Title: Ap2a2 (AP-2 complex subunit alpha-2), Rattus norvegicus [P18484]

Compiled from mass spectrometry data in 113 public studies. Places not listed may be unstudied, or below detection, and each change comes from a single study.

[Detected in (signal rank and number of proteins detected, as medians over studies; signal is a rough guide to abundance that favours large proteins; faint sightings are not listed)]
lateral septum [no. 50 of 3800 (1 study)]
medial amygdala [no. 81 of 4500 (1 study)]
visual cortex [no. 94 of 1900 (1 study)]
nucleus accumbens [no. 180 of 5900 (2 studies)]
neocortex [no. 140 of 3300 (1 study)]
hippocampus [no. 160 of 4000 (11 studies, middle half 130 to 220)]
frontal cortex [no. 190 of 5800 (2 studies, 86 to 290)]
neurointermediate lobe of pituitary [no. 220 of 7400 (2 studies, 140 to 310)]
cardiomyocyte-neuron co-culture [no. 130 of 2500 (1 study)]
medial prefrontal cortex [no. 210 of 4500 (1 study)]
cerebellum molecular layer [no. 230 of 5100 (1 study)]
biotube graft [no. 150 of 1600 (1 study)]
cortical neurons [no. 220 of 3300 (2 studies, 210 to 220)]
astrocytes [no. 200 of 2200 (2 studies, 200 to 210)]
cerebellar white matter [no. 310 of 4900 (1 study)]
brain [no. 280 of 2800 (7 studies, 90 to 3500)]
spinal dorsal horn [no. 230 of 1700 (1 study)]
cochlea [no. 280 of 2000 (1 study)]
NR8383 macrophages [no. 230 of 1300 (1 study)]
retina [no. 170 of 690 (1 study)]
INS-1 832/13 cells [no. 370 of 3200 (1 study)]
spinal cord [no. 500 of 5500 (4 studies, 240 to 850)]
lung [no. 490 of 5100 (3 studies, 440 to 600)]
bone marrow mesenchymal stromal cells [no. 620 of 7300 (1 study)]
cerebral cortex [no. 470 of 3900 (1 study)]
left atrium [no. 580 of 5600 (1 study)]
primitive heart tube [no. 680 of 7100 (1 study)]
ovary [no. 400 of 2400 (1 study)]
heart primordium [no. 690 of 7200 (1 study)]
cardiac fibroblasts [no. 440 of 2800 (1 study)]
glomerulus [no. 680 of 6200 (1 study)]
oligodendrocyte precursor cells [no. 510 of 3400 (1 study)]
kidney [no. 560 of 4000 (6 studies, 510 to 3000)]
trigeminal ganglion [no. 640 of 4800 (1 study)]
right atrium [no. 700 of 5700 (1 study)]
kidney tubules [no. 710 of 5900 (1 study)]
skin [no. 270 of 780 (1 study)]
NR8383 cells [no. 600 of 3700 (2 studies, 230 to 970)]
Sertoli cells [no. 670 of 4400 (1 study)]
cultured neuronal cells [no. 860 of 6300 (1 study)]
right ventricle [no. 790 of 5300 (1 study)]
INS-1E cells [no. 890 of 6300 (2 studies, 700 to 1100)]
C6 cells [no. 440 of 1300 (1 study)]
heart ventricle [no. 560 of 2100 (1 study)]
left ventricle [no. 890 of 5400 (1 study)]
prostate [no. 760 of 3900 (1 study)]
cardiomyocytes [no. 750 of 3500 (4 studies, 570 to 2300)]
spleen [no. 660 of 2600 (1 study)]
PC12 cells [no. 790 of 3600 (3 studies, 540 to 1400)]
liver [no. 770 of 3300 (12 studies, middle half 630 to 920)]
spermatids [no. 880 of 4200 (1 study)]
submandibular gland [no. 960 of 4700 (1 study)]
colon [no. 600 of 1800 (1 study)]
blood [no. 530 of 1400 (1 study)]
atrial cardiomyocytes [no. 990 of 4400 (1 study)]
spermatocytes [no. 1100 of 4300 (1 study)]
heart left ventricle [no. 960 of 3300 (4 studies, 570 to 1500)]
testis [no. 980 of 3000 (4 studies, 880 to 1200)]
cerebrospinal fluid [no. 600 of 990 (1 study)]
primary hepatocytes [no. 910 of 2200 (1 study)]
skeletal muscle [no. 1000 of 2600 (2 studies, 920 to 1100)]
RCS cells [no. 1200 of 3400 (1 study)]
INS-1 cells [no. 1600 of 5000 (1 study)]
muscle [no. 940 of 1400 (1 study)]
urine [no. 1100 of 1900 (1 study)]
heart [no. 1300 of 2100 (9 studies, middle half 1000 to 1600)]
R28 cells [no. 2300 of 4200 (1 study)]

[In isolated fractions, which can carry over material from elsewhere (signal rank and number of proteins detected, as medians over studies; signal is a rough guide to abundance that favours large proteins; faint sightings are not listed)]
prefrontal cortex, synaptosomes [no. 26 of 1800 (1 study)]
cultured neurons, membranes [no. 32 of 2300 (1 study)]
brain, synaptic vesicles [no. 50 of 2300 (2 studies, 31 to 68)]
frontal cortex, synaptosomes [no. 87 of 6700 (1 study)]
hippocampus, synaptosomes [no. 55 of 2100 (1 study)]
prefrontal cortex, non-synaptic mitochondria [no. 37 of 960 (1 study)]
prefrontal cortex, cytosol [no. 57 of 1200 (2 studies)]
striatum, membranes [no. 110 of 2400 (1 study)]
prefrontal cortex, synaptosol [no. 75 of 850 (1 study)]
hippocampus, synaptoneurosomes [no. 180 of 3800 (1 study)]
INS-1E cells, nucleus [no. 520 of 9300 (1 study)]
right ventricle, mitochondria [no. 310 of 2500 (1 study)]
juxtamedullary renal cortex, depleted of abundant proteins [no. 300 of 1500 (1 study)]
outer renal cortex, depleted of abundant proteins [no. 320 of 1500 (1 study)]
spermatids, manchette [no. 340 of 1700 (1 study)]
PC12 cells, culture medium [no. 370 of 1900 (1 study)]
liver, microsomes [no. 670 of 5400 (1 study)]
L6 myoblasts, membranes [no. 780 of 6200 (1 study)]
INS-1E cells, membranes [no. 1000 of 9300 (1 study)]
cultured neuronal cells, culture medium [no. 640 of 2900 (1 study)]
INS-1E cells, cytoplasm [no. 1100 of 6800 (1 study)]

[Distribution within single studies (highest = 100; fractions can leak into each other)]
brain 100, kidney 27, lung 25, liver 14, down to heart 6
kidney 100, lung 72, skeletal muscle 34, testis 31
brain 100, kidney 50, liver 32, testis 27
fractions of INS-1E cells: nucleus 100, cytoplasm 31, whole 29, membranes 27

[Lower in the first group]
angiotumoroid (tumor cells plus microvascular fragments) vs microvascular fragment spheroid — angiotumoroids of primary rat breast tumor cells co-cultured with adipose-derived microvascular fragments in low-attachment culture vs spheroids of rat adipose-derived microvascular fragments grown in low-attachment culture — 1.5x (n=4)

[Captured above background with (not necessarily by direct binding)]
AKAP2 immunoprecipitation vs control IgG — anti-AKAP2 immunoprecipitations from primary rat cardiac fibroblasts — quantified only in AKAP2 IP (n=3)

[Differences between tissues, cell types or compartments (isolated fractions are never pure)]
synaptic vesicle fraction vs synaptosome fraction — Rattus norvegicus brain — 13x higher (n=3)
brain vs liver — Rattus norvegicus — 3.2x higher (n=3)
C6 glioma cells vs astrocytes — Rattus norvegicus — 2.4x lower (n=11)
defect callus with scaffold vs contralateral bone, diabetic rats, 21 days — femoral bone tissue of rats — 1.4x lower (n=4)
nucleus vs total lysate — Rattus norvegicus INS-1E cells — 3.3x higher (n=3)
kidney vs liver — Rattus norvegicus — 1.6x higher (n=3)
liver vs brain — Rattus norvegicus — 7.3x lower (n=8, technical repeats)
skeletal muscle vs liver, both fresh frozen — Rattus norvegicus — 1.9x lower (n=4)
leg muscle vs kidney — Rattus norvegicus — 2.7x lower (n=4)
testis vs liver, both fresh frozen — Rattus norvegicus — 1.6x lower (n=4)
testis vs kidney — Rattus norvegicus — 3.2x lower (n=4)